**Macaca fascicularis NEO1 Neogenin 1**

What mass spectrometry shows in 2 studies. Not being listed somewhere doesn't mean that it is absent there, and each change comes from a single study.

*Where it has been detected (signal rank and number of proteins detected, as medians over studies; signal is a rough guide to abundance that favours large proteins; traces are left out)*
- cerebral cortex; no. 1600 of 5300 (1 study)
- spinal cord; no. 2400 of 5200 (1 study)

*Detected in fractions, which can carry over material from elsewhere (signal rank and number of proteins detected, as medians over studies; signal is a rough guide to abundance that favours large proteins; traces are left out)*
- cerebral cortex, synaptosomes; no. 1600 of 7900 (1 study)